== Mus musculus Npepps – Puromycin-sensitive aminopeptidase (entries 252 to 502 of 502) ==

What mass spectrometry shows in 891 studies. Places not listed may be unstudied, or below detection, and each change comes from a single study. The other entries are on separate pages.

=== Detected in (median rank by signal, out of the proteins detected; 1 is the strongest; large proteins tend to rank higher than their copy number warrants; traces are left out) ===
- circle of Willis  rank 910 of 4000 (1 study)
- sperm  rank 940 of 4200 (3 studies, 470 to 990)
- pancreas  rank 1200 of 7000 (3 studies, 860 to 1400)
- stomach  rank 1300 of 7700 (3 studies, 770 to 1300)
- forearm bone  rank 1200 of 6400 (1 study)
- calvaria  rank 990 of 4600 (1 study)
- skeletal muscle fibers  rank 520 of 1200 (2 studies, 410 to 620)
- bone marrow-derived dendritic cells  rank 810 of 2900 (2 studies, 640 to 980)
- primary myoblasts  rank 1100 of 5000 (2 studies, 840 to 1300)
- 1-cell embryo  rank 680 of 2000 (2 studies, 650 to 710)
- type II pneumocytes  rank 610 of 1600 (1 study)
- mast cells  rank 1200 of 6600 (1 study)
- BV-2 cells  rank 1200 of 6000 (5 studies, 730 to 1700)
- visceral adipose tissue  rank 1200 of 6300 (2 studies, 910 to 1500)
- peritoneal mast cells  rank 1100 of 4700 (1 study)
- morula  rank 780 of 2400 (4 studies, 400 to 1300)
- pelvis  rank 1200 of 6100 (1 study)
- GT1-7 cells  rank 970 of 3700 (1 study)
- oocytes  rank 860 of 2800 (6 studies, 360 to 1400)
- metaphase II oocytes  rank 670 of 1600 (1 study)
- lung adenocarcinoma cells  rank 1200 of 5500 (1 study)
- femur  rank 1300 of 6200 (1 study)
- glomerulus  rank 1100 of 4200 (5 studies, 770 to 2500)
- blood plasma  rank 700 of 1700 (2 studies, 630 to 770)
- bone marrow-derived macrophages  rank 1000 of 3600 (13 studies, middle half 480 to 1100)
- Neuro-2a cells  rank 1400 of 6900 (3 studies, 1000 to 2100)
- brown adipose tissue  rank 1100 of 4300 (11 studies, middle half 790 to 1300)
- Hoxb8-derived macrophages  rank 1200 of 5100 (2 studies, 960 to 1500)
- ileum  rank 680 of 1600 (3 studies, 390 to 700)
- CD8+ T cells  rank 1400 of 6500 (15 studies, middle half 930 to 1500)
- MEF cells  rank 1200 of 5100 (1 study)
- glomerular endothelial cells  rank 1100 of 4000 (1 study)
- intestinal villus  rank 560 of 1000 (1 study)
- lacrimal gland  rank 670 of 1500 (1 study)
- ileum (Mus musculus with Schistosoma mansoni)  rank 580 of 1100 (1 study)
- gonadal white adipose tissue  rank 580 of 1000 (1 study)
- kidney glomerulus  rank 1700 of 8800 (1 study)
- cancer-associated fibroblasts  rank 1300 of 5500 (1 study)
- superior mesenteric artery  rank 880 of 2400 (1 study)
- mammary tumor cells  rank 940 of 2800 (2 studies, 420 to 1500)
- colonic mucus  rank 700 of 1500 (1 study)
- blastocyst  rank 1200 of 4300 (4 studies, 840 to 1300)
- leukemia stem cells  rank 1400 of 6100 (2 studies, 1200 to 1600)
- RAW264.7 cells  rank 1300 of 4900 (5 studies, 1000 to 1800)
- natural killer cells  rank 1200 of 4600 (2 studies, 1200 to 1300)
- granulosa cells  rank 1000 of 3200 (1 study)
- activated T cells  rank 890 of 2300 (1 study)
- round spermatids  rank 1500 of 6100 (2 studies, 1000 to 1900)
- tendon  rank 1000 of 3000 (2 studies, 550 to 1500)
- kidney (Mus musculus with Mouse kidney parvovirus)  rank 870 of 2100 (1 study)
- CT26 cells  rank 880 of 2100 (1 study)
- Hoxb8 progenitor cells  rank 1300 of 4800 (1 study)
- preCFU-E bone marrow progenitors  rank 1300 of 4400 (1 study)
- liver  rank 1400 of 5100 (78 studies, middle half 1000 to 1800)
- cerebrospinal fluid  rank 850 of 1900 (3 studies, 810 to 870)
- lung endothelial cells  rank 580 of 900 (1 study)
- induced regulatory T cells  rank 1200 of 3800 (1 study)
- ascites  rank 750 of 1500 (2 studies, 530 to 970)
- small intestine epithelium  rank 1300 of 4200 (2 studies)
- oocytes and preimplantation embryos  rank 1000 of 2600 (1 study)
- preMegE bone marrow progenitors  rank 1300 of 4200 (1 study)
- heart endothelial cells  rank 570 of 820 (1 study)
- bone marrow inflammatory monocytes  rank 1600 of 6700 (1 study)
- kidney abscess (Mus musculus with Staphylococcus aureus)  rank 920 of 2100 (1 study)
- osteoclasts  rank 1200 of 3400 (1 study)
- BMA3.1A7 cells  rank 1500 of 5500 (1 study)
- orthotopic ovarian tumor  rank 620 of 930 (1 study)
- peritoneal macrophages  rank 1700 of 6800 (1 study)
- pre-B cells  rank 1100 of 3000 (2 studies, 1100 to 1200)
- splenic red pulp macrophages  rank 1700 of 6400 (1 study)
- macrophages  rank 1600 of 5500 (2 studies, 1200 to 2000)
- peritoneal exudate cells  rank 1500 of 4700 (1 study)
- marginal zone B cells  rank 1500 of 4900 (1 study)
- splenic marginal zone B cells  rank 1500 of 4900 (1 study)
- gonadal white adipocytes  rank 1900 of 7600 (1 study)
- RIL-175 cells  rank 970 of 1900 (1 study)
- bone marrow-derived macrophages (Mus musculus with Mycobacterium avium)  rank 1000 of 2100 (1 study)
- aortic root  rank 1100 of 2400 (1 study)
- intestinal epithelial cells  rank 2000 of 7300 (1 study)
- immortalized bone marrow-derived macrophages  rank 1500 of 4400 (5 studies, 560 to 2000)
- prostate  rank 1300 of 3100 (2 studies, 1200 to 1400)
- colon crypt stem cells  rank 980 of 1600 (1 study)
- kidney cortex  rank 1000 of 1800 (1 study)
- Pfa1 embryonic fibroblasts  rank 1100 of 1900 (1 study)
- γδT17 cells  rank 1900 of 6100 (1 study)
- splenic CD4+ T cells  rank 1000 of 1700 (1 study)
- colon enterocytes  rank 960 of 1500 (1 study)
- colon absorptive progenitor cells  rank 1000 of 1600 (1 study)
- Hepa 1-6 cells  rank 2000 of 6100 (2 studies, 1300 to 2700)
- hematopoietic progenitor cells  rank 2100 of 6600 (1 study)
- aortic arch  rank 1100 of 1900 (2 studies, 740 to 1500)
- hippocampal graft (Homo sapiens with Mus musculus)  rank 2300 of 7600 (1 study)
- J774A.1 cells  rank 2100 of 5900 (1 study)
- gastric epithelial cells  rank 1800 of 4400 (1 study)
- abscess interface (Mus musculus with Staphylococcus aureus)  rank 1300 of 2200 (1 study)
- RAW264.7 cells (Mus musculus with Streptococcus suis)  rank 1500 of 2800 (1 study)
- cecal submucosal edema  rank 1300 of 2100 (1 study)
- intestinal crypts  rank 1800 of 3800 (2 studies, 970 to 2600)
- fetal liver HSPCs  rank 1900 of 3800 (1 study)
- mammary xenograft tumor (Homo sapiens with Mus musculus)  rank 4400 of 8300 (1 study)

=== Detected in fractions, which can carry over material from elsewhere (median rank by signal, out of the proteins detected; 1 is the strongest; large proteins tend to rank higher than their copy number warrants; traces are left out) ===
- small intestine, extracellular vesicles  rank 21 of 900 (1 study)
- gastrocnemius muscle, soluble fraction  rank 77 of 4300 (1 study)
- cortical cultures, culture medium (Mus musculus with Human alphaherpesvirus 1)  rank 93 of 2600 (1 study)
- cortical cultures, culture medium  rank 110 of 2500 (1 study)
- skeletal muscle, cytosol  rank 88 of 1500 (1 study)
- primary myoblasts, cytoplasm  rank 150 of 3800 (1 study)
- cerebral cortex, synaptoneurosomes  rank 180 of 5500 (2 studies, 170 to 200)
- striatum synaptosomes, synaptosomes  rank 130 of 2500 (1 study)
- brain, synaptoneurosomes  rank 190 of 4300 (1 study)
- retina outer nuclear layer, outer nuclear layer  rank 170 of 3200 (1 study)
- retina photoreceptor segments, photoreceptor segments  rank 170 of 3000 (1 study)
- bone marrow c-Kit+ cells, culture medium  rank 98 of 1000 (1 study)
- hippocampus, cytosol  rank 290 of 7800 (1 study)
- embryonic fibroblasts, cytoplasm  rank 160 of 2000 (1 study)
- cerebral cortex, cytosol  rank 330 of 8200 (1 study)
- brain endothelial cells, extracellular vesicles  rank 260 of 4900 (1 study)
- astrocytes, culture medium  rank 220 of 3400 (1 study)
- bone marrow neutrophils, neutrophil extracellular traps (Mus musculus with SFTS virus)  rank 250 of 4200 (1 study)
- brain, synaptic vesicles  rank 220 of 3100 (1 study)
- TKE2 cells, extracellular vesicles  rank 150 of 1200 (1 study)
- cortical neuron neurites, neurites  rank 290 of 4500 (1 study)
- hippocampus, FACS-sorted mossy fiber synaptosomes  rank 220 of 2400 (1 study)
- embryonic stem cells, cytosol  rank 250 of 3300 (1 study)
- striatum, synaptosomes  rank 390 of 7800 (1 study)
- Renca cells, extracellular vesicles  rank 130 of 840 (1 study)
- bone marrow neutrophils, neutrophil extracellular traps  rank 310 of 4600 (1 study)
- cerebral cortex, synaptosomes  rank 440 of 6400 (2 studies, 220 to 660)
- 9091 pancreatic cancer cells, culture medium  rank 290 of 2700 (1 study)
- heart left ventricle, soluble fraction  rank 350 of 3800 (1 study)
- synaptosomes  rank 280 of 2300 (2 studies, 270 to 280)
- brain, membranes  rank 350 of 3600 (4 studies, 200 to 530)
- pancreatic cancer cells, culture medium  rank 310 of 2800 (1 study)
- brain, amyloid plaques  rank 150 of 610 (1 study)
- brain, extracellular vesicles  rank 280 of 2100 (3 studies, 220 to 730)
- hippocampus, soluble fraction  rank 240 of 1500 (1 study)
- 3T3-J2 fibroblasts, culture medium  rank 220 of 1100 (1 study)
- brown adipose tissue, mitochondria  rank 440 of 4300 (1 study)
- bone marrow-derived macrophages, culture medium  rank 240 of 1200 (1 study)
- cortical neuron soma, soma  rank 520 of 5800 (1 study)
- brain, mitochondria  rank 360 of 2700 (2 studies, 300 to 420)
- cortical neurons, axons  rank 240 of 1100 (1 study)
- stem cells, chromatin  rank 470 of 4300 (1 study)
- 8661 pancreatic cancer cells, culture medium  rank 380 of 2600 (1 study)
- C2C12 cells, cytoplasm  rank 640 of 6900 (1 study)
- heart, membranes  rank 540 of 4900 (1 study)
- hepatic stellate cells, cytosol  rank 430 of 3100 (1 study)
- mesothelial cells, cytosol  rank 510 of 4200 (1 study)
- liver, extracellular vesicles  rank 300 of 1400 (1 study)
- brain, synaptosomes  rank 340 of 1800 (1 study)
- striatum, extracellular vesicles  rank 230 of 790 (1 study)
- cerebellar neurons, axons  rank 280 of 1100 (1 study)
- SCLC cells, extracellular vesicles  rank 400 of 2300 (1 study)
- spinal cord, insoluble fraction  rank 530 of 3800 (1 study)
- tail tendon, soluble fraction  rank 440 of 2600 (1 study)
- liver, post-nuclear supernatant  rank 550 of 3800 (1 study)
- retina, membranes  rank 580 of 4200 (1 study)
- embryonic stem cells, nucleus  rank 590 of 4200 (1 study)
- hippocampus, synaptosomes  rank 590 of 3900 (6 studies, 180 to 820)
- lung, extracellular vesicles  rank 610 of 3600 (1 study)
- small intestinal epithelial cells, cytosol  rank 720 of 4900 (1 study)
- C2C12 myotubes, culture medium  rank 360 of 1200 (1 study)
- inferior colliculus, synaptosome-enriched P2 fraction  rank 710 of 4700 (1 study)
- hepatocytes, culture medium  rank 380 of 1400 (1 study)
- MC38 cells, culture medium  rank 460 of 1800 (1 study)
- hippocampus, P2 membrane fraction  rank 600 of 2900 (1 study)
- lung, nuclear extract  rank 960 of 7400 (1 study)
- reprogrammed hepatocytes, culture medium  rank 460 of 1700 (1 study)
- brain endothelial cells, culture medium  rank 510 of 2000 (1 study)
- bone marrow, cytoplasm  rank 990 of 7300 (1 study)
- frontal cortex, synaptosomes  rank 640 of 3000 (1 study)
- MH-S cells, extracellular vesicles  rank 780 of 4300 (1 study)
- pancreas, soluble fraction  rank 760 of 4000 (1 study)
- dermal microvascular endothelial cells, extracellular vesicles  rank 700 of 3300 (1 study)
- heart, mitochondria  rank 680 of 3000 (1 study)
- embryonic fibroblasts, membranes  rank 760 of 3700 (1 study)
- T-cell blasts, T-cell immunological synaptosomes  rank 720 of 3300 (1 study)
- brain microvessels, microvascular fragments  rank 1200 of 9100 (1 study)
- forebrain, integral membranes  rank 560 of 1900 (1 study)
- liver, cytoplasm  rank 1000 of 6600 (1 study)
- skeletal muscle, soluble fraction  rank 720 of 3100 (1 study)
- striatum, synaptic membranes  rank 670 of 2700 (2 studies, 620 to 730)
- brain and spinal cord, myelin  rank 890 of 4400 (1 study)
- iKras PDAC cells, OOPS organic phase  rank 700 of 2600 (1 study)
- cancer-associated fibroblasts, culture medium  rank 800 of 3400 (1 study)
- T-cell blasts, exosomes  rank 810 of 3500 (1 study)
- gonadal white adipocytes, culture medium  rank 1300 of 6900 (1 study)
- embryonic stem cells, chromatin  rank 950 of 3500 (1 study)
- hepatic stellate cells, membranes  rank 1000 of 3900 (1 study)
- mesothelial cells, membranes  rank 1400 of 6000 (1 study)
- C2C12 cells, nucleus  rank 1400 of 5800 (1 study)
- early differentiated embryonic stem cells, chromatin  rank 1300 of 4200 (1 study)
- small intestinal epithelial cells, membranes  rank 1600 of 6400 (1 study)
- kidney, nuclear extract  rank 2000 of 7200 (1 study)
- bone marrow, membranes  rank 2500 of 8500 (1 study)

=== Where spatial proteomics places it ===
- actin-binding proteins  cortical neurons
- cytoplasm  liver

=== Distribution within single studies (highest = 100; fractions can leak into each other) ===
- brain 100, kidney 36, liver 26
- thymus 100, spleen 37, kidney 29, lung 19
- brain 100, kidney 41, liver 29
- brain 100, skeletal muscle 79, heart 73, small intestine 53, down to liver 14
- dorsal spinal cord 100, sciatic nerve 83, paw skin 50, dorsal root ganglion 42
- fractions of neural stem cells: cytosol 100, whole 49, nucleus 7
- fractions of 4T1 cells: motile vesicles 100, 2800 g pellet 88, large extracellular vesicles 88, blebbisomes 71, down to small extracellular vesicles 27

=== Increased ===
- secreted proteins in concentrated culture supernatant of mouse 9091 pancreatic cancer cells; trametinib plus nintedanib (3 days) vs untreated: 1.8-fold (n=3)
- secreted proteins in concentrated culture supernatant of mouse 9091 pancreatic cancer cells; trametinib plus nintedanib (7 days) vs untreated: 2-fold (n=3)
- single pre-implantation mouse embryos; mTOR inhibitor (5 days) vs normal E4.5: 1.5-fold (n=4)
- neutrophils differentiated from mouse Hoxb8 cells for 4 days vs mouse Hoxb8 cell-derived progenitors, before differentiation; day 4 neutrophils vs day 0 progenitors, control cells: 2.6-fold (n=3)
- mini-gut organoids grown from mouse Lgr5+ intestinal stem cells in Matrigel; differentiated enterocyte-like state (Wnt inhibition with IWP-2) vs crypt-like state (Wnt stimulation with CHIR99021): 1.7-fold (n=3)
- mini-gut organoids grown in Matrigel from mouse Lgr5+ intestinal stem cells; differentiated (Wnt inhibition, IWP-2) vs crypt-like (Wnt stimulation, CHIR99021): 1.7-fold (n=3)
- whole lenses of postnatal day 30 C57BL/6J mice vs whole lenses of postnatal day 1 C57BL/6J mice; postnatal day 30 vs postnatal day 1, wild type: 1.4-fold (n=3)
- Lin-negative leukemia stem cells sorted from spleens of leukemic mice; Slc6a6 (TauT) knockout vs wild type: 1.6-fold (n=5)
- quiescent primary lung fibroblasts from mice, grown to confluence in culture; 450 mOsm/l medium vs 350 mOsm/l control, both at 37 °C: 1.3-fold (n=2)
- mouse macrophages in culture; Neisseria OMVs (50 µg/mL, 24 h) vs PBS: 1.8-fold (n=3)
- matrix vesicles isolated from extracellular matrix of MC3T3-E1 mouse osteoblast cultures; day 21 vs day 7 of osteogenic differentiation: 1.9-fold (n=3)
- purified monocytic myeloid-derived suppressor cells differentiated ex vivo from bone marrow of C57BL/6 mice vs ex vivo differentiated bone marrow-derived myeloid cells of C57BL/6 mice cultured in B16F0-MCSF conditioned medium; monocytic MDSC vs TAM: 3.7-fold (n=3)

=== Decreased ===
- conditioned medium of lethally irradiated mouse 3T3-J2 fibroblast feeder cells; low-quality vs standard-quality feeder layer, medium at 6 h: 1.8-fold (n=3)
- single pre-implantation mouse embryos; L-carnitine vs none, both under mTOR inhibitor for 2 days: 1.6-fold (n=5)
- activated CD8+ T cells from mice; NAE1 knockout vs wild type: 1.7-fold (n=4)
- cochleae of male BALB/c mice vs cochleae of adult male BALB/c mice; neonatal vs normal-hearing adult: 2.2-fold (n=3)
- mouse embryonic fibroblasts and early iPSC colonies during reprogramming with Yamanaka factors; CYLD-deficient vs wild-type, day 3 of reprogramming: 1.8-fold (n=3)
- mouse embryonic fibroblasts and early iPSC colonies during reprogramming with Yamanaka factors; CYLD-deficient vs wild-type, day 4 of reprogramming: 2.4-fold (n=3)
- gastrocnemius muscle of adult male mice; COX10 knockout vs wild type: 1.6-fold (n=3)
- mouse embryonic stem cell-derived gastruloids; 72 h vs 0 h: 1.6-fold (n=3)
- heart of young mice; cardiac-specific Cox10 knockout vs wild type: 1.3-fold (n=5)
- quiescent primary lung fibroblasts from mice, grown to confluence in culture; 32 °C vs 37 °C, both in 350 mOsm/l medium: 1.3-fold (n=2)
- mouse NIH-3T3 fibroblasts; valinomycin vs vehicle: 2.3-fold (n=3)

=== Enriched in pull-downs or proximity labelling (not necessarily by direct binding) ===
- BiCAP GFP-trap pull-downs of FAM134B1-Venus fragment complexes from C2C12 myotubes; doxycycline-induced V2 complementation vs no doxycycline: 2.1-fold (n=4)

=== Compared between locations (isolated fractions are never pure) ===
- extracellular vesicles from mouse 4T1 breast cancer cells; MoVes vs small EVs: 4.2-fold higher (n=3)
- Mus musculus brain; pericentric heterochromatin vs whole nuclei, brain: quantified only in brain nuclei (n=3)
- Mus musculus; brain capillary fraction vs whole brain lysate: 6.3-fold lower (n=4)
- Mus musculus; isolated brain endothelial cells vs full brain tissue: 3.4-fold lower (n=4)
- Mus musculus synaptic membranes; cerebellum vs hippocampus, males: 1.5-fold higher (n=4)
- Mus musculus; GFP-positive interneurons vs GFP-negative cells, both from sham mice: 1.6-fold higher (n=6)
- Mus musculus; dorsal spinal cord vs dorsal root ganglia: 2.4-fold higher (n=6)
- Mus musculus; kidney vs brain: 2.8-fold lower (n=2)
- Mus musculus; kidney vs brain: 2.5-fold lower (n=2)
- Mus musculus nuclear extract; kidney vs liver, ZT4: 1.9-fold higher (n=3)
- Mus musculus nuclear extract; kidney vs liver, ZT7: 3.4-fold higher (n=3)
- Mus musculus nuclear extract; kidney vs liver, ZT10: 2.3-fold higher (n=3)
- Mus musculus; liver vs brain: 3.8-fold lower (n=2)
- Mus musculus; liver vs brain: 3.4-fold lower (n=2)
- Mus musculus; lung vs kidney: 1.7-fold lower (n=3)
- Mus musculus nuclear extract; lung vs liver, ZT7: 8.5-fold higher (n=3)
- Mus musculus nuclear extract; lung vs liver, ZT10: 2.6-fold higher (n=3)
- mouse neural stem cells; nucleus vs whole cell input: 6.8-fold lower (n=4)
- mouse neural stem cells; nucleus vs cytosol: 14-fold lower (n=4)
- Mus musculus; sorted mast cells vs total peritoneal exudate cells: 1.7-fold higher (n=6)
- Mus musculus; podocytes vs endothelial cells: 1.6-fold higher (n=5)
- Mus musculus T-cell blasts; exosomes vs parental cell lysate: 2.2-fold lower (n=3)
- Mus musculus; thymus vs spleen: 2.4-fold higher (n=3)

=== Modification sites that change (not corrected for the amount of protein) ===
- Y296 phosphotyrosine (Q11011): mouse NMuMG mammary epithelial cells stably expressing the indicated construct; Fgfr2 lacking exon 18 vs full-length Fgfr2: 3.1-fold higher (n=3)